## 4-deoxy-L-threo-5-hexosulose-uronate ketol-isomerase (kduI), Escherichia coli

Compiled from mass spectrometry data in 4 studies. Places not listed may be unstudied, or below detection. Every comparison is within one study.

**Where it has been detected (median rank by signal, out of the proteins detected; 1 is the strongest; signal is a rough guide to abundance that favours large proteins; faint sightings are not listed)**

- bdelloplasts (Escherichia coli with Bdellovibrio bacteriovorus)	rank 420 of 670 (1 study)

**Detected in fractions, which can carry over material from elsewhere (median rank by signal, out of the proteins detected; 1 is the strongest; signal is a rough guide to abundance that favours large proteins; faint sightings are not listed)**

- cultured cells, OOPS interphase	rank 220 of 1100 (1 study)

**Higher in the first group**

- RNase digestion vs no RNase — OOPS interphase (protein-RNA adducts) from UV-cross-linked Escherichia coli cells — 1.6× (n=4)

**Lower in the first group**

- Resc4 expression vs natural metC expression — soluble fraction of E. coli delta metC cells grown in minimal medium to stationary phase — 1.7× (n=3)

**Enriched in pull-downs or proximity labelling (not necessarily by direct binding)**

- HRP-coated E. coli phagosome labeling vs unlabeled E. coli control — phagosome lumen proximity-labeling pull-downs from immortalized mouse bone marrow-derived macrophages — quantified only in HRP E. coli (n=3)